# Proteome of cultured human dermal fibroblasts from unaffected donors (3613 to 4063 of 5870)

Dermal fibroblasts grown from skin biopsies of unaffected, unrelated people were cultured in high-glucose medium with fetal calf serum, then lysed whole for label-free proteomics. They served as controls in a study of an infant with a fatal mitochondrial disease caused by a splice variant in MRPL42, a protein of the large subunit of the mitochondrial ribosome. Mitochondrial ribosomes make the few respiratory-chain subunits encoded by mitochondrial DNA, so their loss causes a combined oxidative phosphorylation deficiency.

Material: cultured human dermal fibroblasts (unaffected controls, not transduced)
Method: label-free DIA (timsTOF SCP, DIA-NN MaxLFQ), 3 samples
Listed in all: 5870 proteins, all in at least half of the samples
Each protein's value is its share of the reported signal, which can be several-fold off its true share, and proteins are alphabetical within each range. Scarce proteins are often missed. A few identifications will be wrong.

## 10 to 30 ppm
Symbol	Protein
AAGAB	Alpha- and gamma-adaptin-binding protein p34
AASS	Alpha-aminoadipic semialdehyde synthase, mitochondrial
ABI2	Abl interactor 2
ABR	Active breakpoint cluster region-related protein
ACBD5	Acyl-CoA-binding domain-containing protein 5
ACOT8	Acyl-coenzyme A thioesterase 8
ACVR1	Activin receptor type-1
ADAM12	Disintegrin and metalloproteinase domain-containing protein 12
ADAMTSL1	ADAMTS-like protein 1
ADH1B	All-trans-retinol dehydrogenase [NAD(+)] ADH1B
ADPRS	ADP-ribosylhydrolase ARH3
AFDN	Afadin
AK5	Adenylate kinase isoenzyme 5
ALG9	Alpha-1,2-mannosyltransferase ALG9
ANGEL2	Protein angel homolog 2
ANGPTL2	Angiopoietin-related protein 2
ANKRD17	Ankyrin repeat domain-containing protein 17
AP3M1	AP-3 complex subunit mu-1
APOE	Apolipoprotein E
ARFIP2	Arfaptin-2
ARG1	Arginase-1
ARHGAP29	Rho GTPase-activating protein 29
ARHGEF11	Rho guanine nucleotide exchange factor 11
ARMC9	LisH domain-containing protein ARMC9
ASAP2	Arf-GAP with SH3 domain, ANK repeat and PH domain-containing protein 2
ASMTL	Probable bifunctional dTTP/UTP pyrophosphatase/methyltransferase protein
ATG3	Ubiquitin-like-conjugating enzyme ATG3
ATP7A	Copper-transporting ATPase 1
ATRN	Attractin
AXL	Tyrosine-protein kinase receptor UFO
BCKDHA	2-oxoisovalerate dehydrogenase subunit alpha, mitochondrial
BCL9L	B-cell CLL/lymphoma 9-like protein
BLOC1S6	Biogenesis of lysosome-related organelles complex 1 subunit 6
BLTP3B	Bridge-like lipid transfer protein family member 3B
BLZF1	Golgin-45
BNIP1	Vesicle transport protein SEC20
BNIP3	BCL2/adenovirus E1B 19 kDa protein-interacting protein 3
BRMS1L	Breast cancer metastasis-suppressor 1-like protein
BTAF1	TATA-binding protein-associated factor 172
C1orf198	Uncharacterized protein C1orf198
C1S	Complement C1s subcomponent
C2CD5	C2 domain-containing protein 5
C7orf25	UPF0415 protein C7orf25
CACNA1C	Voltage-dependent L-type calcium channel subunit alpha-1C
CAMSAP2	Calmodulin-regulated spectrin-associated protein 2
CCBE1	Collagen and calcium-binding EGF domain-containing protein 1
CCDC134	Coiled-coil domain-containing protein 134
CCDC137	Coiled-coil domain-containing protein 137
CCZ1B/CCZ1	Vacuolar fusion protein CCZ1 homolog B
CDC16	Cell division cycle protein 16 homolog
CDC37L1	Hsp90 co-chaperone Cdc37-like 1
CDK16	Cyclin-dependent kinase 16
CDKAL1	Threonylcarbamoyladenosine tRNA methylthiotransferase
CEBPD	CCAAT/enhancer-binding protein delta
CENPB	Major centromere autoantigen B
CEP44	Centrosomal protein of 44 kDa
CFDP1	Craniofacial development protein 1
CHMP4A	Charged multivesicular body protein 4a
CIAPIN1	Anamorsin
CMBL	Carboxymethylenebutenolidase homolog
CMTR1	Cap-specific mRNA (nucleoside-2'-O-)-methyltransferase 1
COG1	Conserved oligomeric Golgi complex subunit 1
COG2	Conserved oligomeric Golgi complex subunit 2
COG4	Conserved oligomeric Golgi complex subunit 4
COL14A1	Collagen alpha-1(XIV) chain
COMMD1	COMM domain-containing protein 1
COMP	Cartilage oligomeric matrix protein
CPNE2	Copine-2
CPSF1	Cleavage and polyadenylation specificity factor subunit 1
CPSF3	Cleavage and polyadenylation specificity factor subunit 3
CPSF4	Cleavage and polyadenylation specificity factor subunit 4
CREBBP	CREB-binding protein
CRNKL1	Crooked neck-like protein 1
CSF1	Macrophage colony-stimulating factor 1
CSNK1E	Casein kinase I isoform epsilon
CSNK1G3	Casein kinase I isoform gamma-3
CUL7	Cullin-7
CWC27	Spliceosome-associated protein CWC27 homolog
CYTH3	Cytohesin-3
DCTD	Deoxycytidylate deaminase
DCXR	L-xylulose reductase
DDX20	Probable ATP-dependent RNA helicase DDX20
DDX41	Probable ATP-dependent RNA helicase DDX41
DENND4C	DENN domain-containing protein 4C
DGAT1	Diacylglycerol O-acyltransferase 1
DHX37	Probable ATP-dependent RNA helicase DHX37
DHX8	ATP-dependent RNA helicase DHX8
DIP2B	Disco-interacting protein 2 homolog B
DLGAP4	Disks large-associated protein 4
DNAAF10	Dynein axonemal assembly factor 10
DNAJB2	DnaJ homolog subfamily B member 2
DNMT1	DNA (cytosine-5)-methyltransferase 1
DOCK1	Dedicator of cytokinesis protein 1
DOCK10	Dedicator of cytokinesis protein 10
DPP9	Dipeptidyl peptidase 9
DPYSL4	Dihydropyrimidinase-related protein 4
DSG1	Desmoglein-1
DTX3L	E3 ubiquitin-protein ligase DTX3L
EEFSEC	Selenocysteine-specific elongation factor
EFCAB14	EF-hand calcium-binding domain-containing protein 14
EFEMP2	EGF-containing fibulin-like extracellular matrix protein 2
EFNB2	Ephrin-B2
EHBP1L1	EH domain-binding protein 1-like protein 1
EIF2B2	Translation initiation factor eIF2B subunit beta
EIF2D	Eukaryotic translation initiation factor 2D
EIF4ENIF1	Eukaryotic translation initiation factor 4E transporter
ELOA	Elongin-A
ERCC6	DNA excision repair protein ERCC-6
F13A1	Coagulation factor XIII A chain
FAHD1	Oxaloacetate tautomerase FAHD1, mitochondrial
FAM120C	Constitutive coactivator of PPAR-gamma-like protein 2
FAM20B	Glycosaminoglycan xylosylkinase
FARP2	FERM, ARHGEF and pleckstrin domain-containing protein 2
FBXL20	F-box/LRR-repeat protein 20
FCGRT	IgG receptor FcRn large subunit p51
FER	Tyrosine-protein kinase Fer
FIBP	Acidic fibroblast growth factor intracellular-binding protein
FNBP1	Formin-binding protein 1
FOCAD	Focadhesin
GALC	Galactocerebrosidase
GAPVD1	GTPase-activating protein and VPS9 domain-containing protein 1
GATD1	Glutamine amidotransferase-like class 1 domain-containing protein 1
GCDH	Glutaryl-CoA dehydrogenase, mitochondrial
GCFC2	Intron Large complex component GCFC2
GCLC	Glutamate--cysteine ligase catalytic subunit
GEMIN5	Gem-associated protein 5
GEMIN8	Gem-associated protein 8
GFPT2	Glutamine--fructose-6-phosphate aminotransferase [isomerizing] 2
GGCX	Vitamin K-dependent gamma-carboxylase
GID8	Glucose-induced degradation protein 8 homolog
GNL1	Guanine nucleotide-binding protein-like 1
GOLM2	Protein GOLM2
GORAB	RAB6-interacting golgin
GPATCH8	G patch domain-containing protein 8
GPKOW	G-patch domain and KOW motifs-containing protein
GPT2	Alanine aminotransferase 2
GRAMD1B	Protein Aster-B
GREM2	Gremlin-2
GSPT2	Eukaryotic peptide chain release factor GTP-binding subunit ERF3B
GSTM4	Glutathione S-transferase Mu 4
GTF2E1	General transcription factor IIE subunit 1
GTF2H2/GTF2H2C	General transcription factor IIH subunit 2
GTPBP1	GTP-binding protein 1
HABP2	Factor VII-activating protease
HAT1	Histone acetyltransferase type B catalytic subunit
HEATR3	HEAT repeat-containing protein 3
HEATR5A	HEAT repeat-containing protein 5A
HGFAC	Hepatocyte growth factor activator serine protease
HOMER3	Homer protein homolog 3
HSPBP1	Hsp70-binding protein 1
IFT20	Intraflagellar transport protein 20 homolog
IFT80	Intraflagellar transport protein 80 homolog
IGF1R	Insulin-like growth factor 1 receptor
IL6ST	Interleukin-6 receptor subunit beta
IMP3	U3 small nucleolar ribonucleoprotein protein IMP3
IMPDH1	Inosine-5'-monophosphate dehydrogenase 1
INTS11	Integrator complex subunit 11
INTS12	Integrator complex subunit 12
INTS4	Integrator complex subunit 4
IPO4	Importin-4
IRGQ	Immunity-related GTPase family Q protein
ITCH	E3 ubiquitin-protein ligase Itchy homolog
ITIH5	Inter-alpha-trypsin inhibitor heavy chain H5
ITPR2	Inositol 1,4,5-trisphosphate-gated calcium channel ITPR2
ITSN2	Intersectin-2
IVL	Involucrin
JAG1	Protein jagged-1
JPT2	Jupiter microtubule associated homolog 2
JUNB	Transcription factor JunB
JUND	Transcription factor JunD
KDM1A	Lysine-specific histone demethylase 1A
KDM3B	Lysine-specific demethylase 3B
KIDINS220	Kinase D-interacting substrate of 220 kDa
KIF3A	Kinesin-like protein KIF3A
KLC2	Kinesin light chain 2
KRIT1	Krev interaction trapped protein 1
LANCL2	LanC-like protein 2
LARS2	Leucine--tRNA ligase, mitochondrial
LCMT1	Leucine carboxyl methyltransferase 1
LPCAT2	Lysophosphatidylcholine acyltransferase 2
LRRC8D	Volume-regulated anion channel subunit LRRC8D
LY75/CD302	Lymphocyte antigen 75
LYPLA1	Acyl-protein thioesterase 1
LYRM7	Complex III assembly factor LYRM7
MAGI1	Membrane-associated guanylate kinase, WW and PDZ domain-containing protein 1
MALT1	Mucosa-associated lymphoid tissue lymphoma translocation protein 1
MAP3K20	Mitogen-activated protein kinase kinase kinase 20
MAP3K7	Mitogen-activated protein kinase kinase kinase 7
MAP7D3	MAP7 domain-containing protein 3
MAPRE3	Microtubule-associated protein RP/EB family member 3
MASP1	Mannan-binding lectin serine protease 1
MCEE	Methylmalonyl-CoA epimerase, mitochondrial
MCM4	DNA replication licensing factor MCM4
ME3	NADP-dependent malic enzyme, mitochondrial
MECR	Enoyl-[acyl-carrier-protein] reductase, mitochondrial
MED1	Mediator of RNA polymerase II transcription subunit 1
MED20	Mediator of RNA polymerase II transcription subunit 20
MED30	Mediator of RNA polymerase II transcription subunit 30
MEMO1	Protein MEMO1
MEPCE	7SK snRNA methylphosphate capping enzyme
METTL3	N(6)-adenosine-methyltransferase catalytic subunit METTL3
METTL9	Protein-L-histidine N-pros-methyltransferase
MFF	Mitochondrial fission factor
MGME1	Mitochondrial genome maintenance exonuclease 1
MGRN1	E3 ubiquitin-protein ligase MGRN1
MICAL1	[F-actin]-monooxygenase MICAL1
MICALL2	MICAL-like protein 2
MICOS13	MICOS complex subunit MIC13
MIOS	GATOR2 complex protein MIOS
MIPEP	Mitochondrial intermediate peptidase
MMS19	MMS19 nucleotide excision repair protein homolog
MORF4L1	Mortality factor 4-like protein 1
MPV17	Mitochondrial inner membrane protein Mpv17
MRPL22	Large ribosomal subunit protein uL22m
MRPL23	Large ribosomal subunit protein uL23m
MRPL37	Large ribosomal subunit protein mL37
MRPL48	Large ribosomal subunit protein mL48
MRPS14	Small ribosomal subunit protein uS14m
MRPS2	Small ribosomal subunit protein uS2m
MRPS22	Small ribosomal subunit protein mS22
MRPS23	Small ribosomal subunit protein mS23
MSH6	DNA mismatch repair protein Msh6
MSI2	RNA-binding protein Musashi homolog 2
MT-CO2	Cytochrome c oxidase subunit 2
MTCL1	Microtubule cross-linking factor 1
MTMR1	Phosphatidylinositol-3-phosphate phosphatase MTMR1
MTMR10	Myotubularin-related protein 10
MTMR6	Phosphatidylinositol-3,5-bisphosphate 3-phosphatase MTMR6
MTPAP	Poly(A) RNA polymerase, mitochondrial
MYO9A	Unconventional myosin-IXa
NCBP3	Nuclear cap-binding protein subunit 3
NCDN	Neurochondrin
NCOA3	Nuclear receptor coactivator 3
NCOR1	Nuclear receptor corepressor 1
NCOR2	Nuclear receptor corepressor 2
NDUFAF2	NADH dehydrogenase [ubiquinone] 1 alpha subcomplex assembly factor 2
NDUFB3	NADH dehydrogenase [ubiquinone] 1 beta subcomplex subunit 3
NEDD4	E3 ubiquitin-protein ligase NEDD4
NEK9	Serine/threonine-protein kinase Nek9
NFS1	Cysteine desulfurase
NFYC	Nuclear transcription factor Y subunit gamma
NHLRC3	NHL repeat-containing protein 3
NKRF	NF-kappa-B-repressing factor
NLE1	Notchless protein homolog 1
NMD3	60S ribosomal export protein NMD3
NOC4L	Nucleolar complex protein 4 homolog
NOM1	Nucleolar MIF4G domain-containing protein 1
NPR2	Atrial natriuretic peptide receptor 2
NRDC	Nardilysin
NRG1	Pro-neuregulin-1, membrane-bound isoform
NSUN5	28S rRNA (cytosine-C(5))-methyltransferase
NTMT1	N-terminal Xaa-Pro-Lys N-methyltransferase 1
NTPCR	Cancer-related nucleoside-triphosphatase
NUP160	Nuclear pore complex protein Nup160
NXN	Nucleoredoxin
OSBPL11	Oxysterol-binding protein-related protein 11
OXSM	3-oxoacyl-[acyl-carrier-protein] synthase, mitochondrial
OXTR	Oxytocin receptor
P4HTM	Transmembrane prolyl 4-hydroxylase
PABPN1/BCL2L2	Polyadenylate-binding protein 2
PACS2	Phosphofurin acidic cluster sorting protein 2
PAG1	Phosphoprotein associated with glycosphingolipid-enriched microdomains 1
PANK4	4'-phosphopantetheine phosphatase
PAPOLA	Poly(A) polymerase alpha
PARN	Poly(A)-specific ribonuclease PARN
PATL1	Protein PAT1 homolog 1
PBX1	Pre-B-cell leukemia transcription factor 1
PC	Pyruvate carboxylase, mitochondrial
PCBD2	Pterin-4-alpha-carbinolamine dehydratase 2
PCID2	PCI domain-containing protein 2
PDCD4	Programmed cell death protein 4
PDK1	[Pyruvate dehydrogenase (acetyl-transferring)] kinase isozyme 1, mitochondrial
PDZD8	PDZ domain-containing protein 8
PEX19	Peroxisomal biogenesis factor 19
PFKFB2	6-phosphofructo-2-kinase/fructose-2,6-bisphosphatase 2
PHF3	PHD finger protein 3
PHIP	PH-interacting protein
PHLDA1	Pleckstrin homology-like domain family A member 1
PIEZO1	Piezo-type mechanosensitive ion channel component 1
PIK3R4	Phosphoinositide 3-kinase regulatory subunit 4
PKNOX1	Homeobox protein PKNOX1
PLCD3	1-phosphatidylinositol 4,5-bisphosphate phosphodiesterase delta-3
PMVK	Phosphomevalonate kinase
POM121C	Nuclear envelope pore membrane protein POM 121C
POP7	Ribonuclease P protein subunit p20
PPAN	Suppressor of SWI4 1 homolog
PPHLN1	Periphilin-1
PPM1F	Protein phosphatase 1F
PPP4R1	Serine/threonine-protein phosphatase 4 regulatory subunit 1
PPP4R3A	Serine/threonine-protein phosphatase 4 regulatory subunit 3A
PPWD1	Peptidylprolyl isomerase domain and WD repeat-containing protein 1
PRKAB1	5'-AMP-activated protein kinase subunit beta-1
PROCR	Endothelial protein C receptor
PRPF38B	Pre-mRNA-splicing factor 38B
PRPH	Peripherin
PSMG3	Proteasome assembly chaperone 3
PTK2	Focal adhesion kinase 1
PTPA	Serine/threonine-protein phosphatase 2A activator
PTPN14	Tyrosine-protein phosphatase non-receptor type 14
PTPRM	Receptor-type tyrosine-protein phosphatase mu
PTRHD1	Putative peptidyl-tRNA hydrolase PTRHD1
PWP2	Periodic tryptophan protein 2 homolog
QNG1	Queuosine 5'-phosphate N-glycosylase/hydrolase
QRICH1	Transcriptional regulator QRICH1
QSOX2	Sulfhydryl oxidase 2
RAB11FIP2	Rab11 family-interacting protein 2
RAB24	Ras-related protein Rab-24
RABGEF1	Rab5 GDP/GTP exchange factor
RABL3	Rab-like protein 3
RASA2	Ras GTPase-activating protein 2
RASSF8	Ras association domain-containing protein 8
RB1CC1	RB1-inducible coiled-coil protein 1
RBBP5	Retinoblastoma-binding protein 5
RBM15B	Putative RNA-binding protein 15B
RBM34	RNA-binding protein 34
RBM6	RNA-binding protein 6
RBPJ	Recombining binding protein suppressor of hairless
RCOR3	REST corepressor 3
RELL1	RELT-like protein 1
REXO4	RNA exonuclease 4
RFC3	Replication factor C subunit 3
RIMOC1	RAB7A-interacting MON1-CCZ1 complex subunit 1
RIOK2	Serine/threonine-protein kinase RIO2
RIOX1	Ribosomal oxygenase 1
RIPOR1	Rho family-interacting cell polarization regulator 1
RNF2	E3 ubiquitin-protein ligase RING2
RNF213	E3 ubiquitin-protein ligase RNF213
RNF214	RING finger protein 214
RPTOR	Regulatory-associated protein of mTOR
SASH1	SAM and SH3 domain-containing protein 1
SCAF4	SR-related and CTD-associated factor 4
SCIN	Scinderin
SDAD1	Protein SDA1 homolog
SDE2	Splicing regulator SDE2
SDHAF4	Succinate dehydrogenase assembly factor 4, mitochondrial
SELENBP1	Methanethiol oxidase
SEMA5A	Semaphorin-5A
SGCG	Gamma-sarcoglycan
SGTB	Small glutamine-rich tetratricopeptide repeat-containing protein beta
SIN3A	Paired amphipathic helix protein Sin3a
SIRPB1	Signal-regulatory protein beta-1
SIRT2	NAD-dependent protein deacetylase sirtuin-2
SIRT5	NAD-dependent protein deacylase sirtuin-5, mitochondrial
SKIC2	Superkiller complex protein 2
SLC12A7	Solute carrier family 12 member 7
SLC20A2	Sodium-dependent phosphate transporter 2
SLC25A12	Electrogenic aspartate/glutamate antiporter SLC25A12, mitochondrial
SMAP2	Stromal membrane-associated protein 2
SMARCB1	SWI/SNF-related matrix-associated actin-dependent regulator of chromatin subfamily B member 1
SNAPIN	SNARE-associated protein Snapin
SNRNP27	U4/U6.U5 small nuclear ribonucleoprotein 27 kDa protein
SNX25	Sorting nexin-25
SORCS3	VPS10 domain-containing receptor SorCS3
SPATA20	Spermatogenesis-associated protein 20
SPR	Sepiapterin reductase
SPRYD4	SPRY domain-containing protein 4
SRGAP2	SLIT-ROBO Rho GTPase-activating protein 2
SRI	Sorcin
SSBP4	Single-stranded DNA-binding protein 4
SSU72	RNA polymerase II subunit A C-terminal domain phosphatase SSU72
STAG1	Cohesin subunit SA-1
STAG2	Cohesin subunit SA-2
STAU2	Double-stranded RNA-binding protein Staufen homolog 2
STBD1	Starch-binding domain-containing protein 1
STC1	Stanniocalcin-1
STK11IP	Serine/threonine-protein kinase 11-interacting protein
STRBP	Spermatid perinuclear RNA-binding protein
STRIP1	Striatin-interacting protein 1
SURF6	Surfeit locus protein 6
TACO1	Translational activator of cytochrome c oxidase 1
TAF7	Transcription initiation factor TFIID subunit 7
TAOK2	Serine/threonine-protein kinase TAO2
TASOR	Protein TASOR
TAX1BP1	Tax1-binding protein 1
TBC1D10B	TBC1 domain family member 10B
TBC1D17	TBC1 domain family member 17
TBCC	Tubulin-specific chaperone C
TBCE	Tubulin-specific chaperone E
TBK1	Serine/threonine-protein kinase TBK1
TBP	TATA-box-binding protein
TBPL1	TATA box-binding protein-like 1
TBRG4	FAST kinase domain-containing protein 4
TCAF1	TRPM8 channel-associated factor 1
TCF25	Ribosome quality control complex subunit TCF25
TENT5A	Terminal nucleotidyltransferase 5A
TFCP2	Alpha-globin transcription factor CP2
TFE3	Transcription factor E3
TFIP11	Tuftelin-interacting protein 11
THNSL1	Threonine synthase-like 1
TIMM10B	Mitochondrial import inner membrane translocase subunit Tim10 B
TM9SF4	Transmembrane 9 superfamily member 4
TMEM11	Transmembrane protein 11, mitochondrial
TMEM201	Transmembrane protein 201
TMEM222	Transmembrane protein 222
TMEM245	Transmembrane protein 245
TMEM256	Transmembrane protein 256
TMEM41B	Transmembrane protein 41B
TMX4	Thioredoxin-related transmembrane protein 4
TNRC6B	Trinucleotide repeat-containing gene 6B protein
TNS2	Tensin-2
TP53BP2	Apoptosis-stimulating of p53 protein 2
TRAM1	Translocating chain-associated membrane protein 1
TRAPPC11	Trafficking protein particle complex subunit 11
TRAPPC3	Trafficking protein particle complex subunit 3
TRIM16	Tripartite motif-containing protein 16
TRIM22	E3 ubiquitin-protein ligase TRIM22
TRIP4	Activating signal cointegrator 1
TRMT1L	tRNA (guanine(27)-N(2))-dimethyltransferase
TRMT2A	tRNA (uracil-5-)-methyltransferase homolog A
TRMT5	tRNA (guanine(37)-N(1))-methyltransferase
TRMT6	tRNA (adenine(58)-N(1))-methyltransferase non-catalytic subunit TRM6
TTC13	Tetratricopeptide repeat protein 13
TTC7A	Tetratricopeptide repeat protein 7A
TTN	Titin
TUBGCP3	Gamma-tubulin complex component 3
TUT7	Terminal uridylyltransferase 7
UBE2H	Ubiquitin-conjugating enzyme E2 H
UBP1	Upstream-binding protein 1
UBR1	E3 ubiquitin-protein ligase UBR1
UBXN7	UBX domain-containing protein 7
UNC5B	Netrin receptor UNC5B
UPF2	Regulator of nonsense transcripts 2
USP4	Ubiquitin carboxyl-terminal hydrolase 4
USP8	Ubiquitin carboxyl-terminal hydrolase 8
UTP11	Probable U3 small nucleolar RNA-associated protein 11
VAMP4	Vesicle-associated membrane protein 4
VPS26B	Vacuolar protein sorting-associated protein 26B
VPS36	Vacuolar protein-sorting-associated protein 36
VPS51	Vacuolar protein sorting-associated protein 51 homolog
VRK2	Serine/threonine-protein kinase VRK2
VWA8	von Willebrand factor A domain-containing protein 8
WASHC3	WASH complex subunit 3
WBP2	WW domain-binding protein 2
WDR46	WD repeat-containing protein 46
WDR48	WD repeat-containing protein 48
WDR5	WD repeat-containing protein 5
WDR74	WD repeat-containing protein 74
WDR75	WD repeat-containing protein 75
WFS1	Wolframin
WLS	Protein wntless homolog
XPO7	Exportin-7
XPOT	Exportin-T
YIF1A	Protein YIF1A
ZC2HC1A	Zinc finger C2HC domain-containing protein 1A
ZC3H13	Zinc finger CCCH domain-containing protein 13
ZCRB1	Zinc finger CCHC-type and RNA-binding motif-containing protein 1
ZDHHC17	Palmitoyltransferase ZDHHC17
ZFYVE16	Zinc finger FYVE domain-containing protein 16
ZMYM3	Zinc finger MYM-type protein 3
ZMYM4	Zinc finger MYM-type protein 4
ZNF622	Cytoplasmic 60S subunit biogenesis factor ZNF622